**TUBB6 Tubulin beta chain in Canis lupus [E2QYC2]**

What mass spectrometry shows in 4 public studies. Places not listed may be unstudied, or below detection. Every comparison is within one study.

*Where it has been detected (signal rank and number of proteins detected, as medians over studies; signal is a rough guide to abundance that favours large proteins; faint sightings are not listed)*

- endothelial colony-forming cells; #7 of 7200 (1 study)
- mammary tumor; #630 of 2000 (1 study)

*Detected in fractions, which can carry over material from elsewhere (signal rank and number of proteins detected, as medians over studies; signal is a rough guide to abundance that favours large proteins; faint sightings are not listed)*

- jejunum, mucus; #69 of 3500 (1 study)
- distal colon, mucus; #88 of 3600 (1 study)
- proximal colon, mucus; #110 of 3200 (1 study)
- duodenum, mucus; #140 of 3300 (1 study)
- ileum, mucus; #130 of 3100 (1 study)
- dog uterine stromal cells, extracellular vesicles; #250 of 2200 (1 study)
- cecum, mucus; #430 of 2700 (1 study)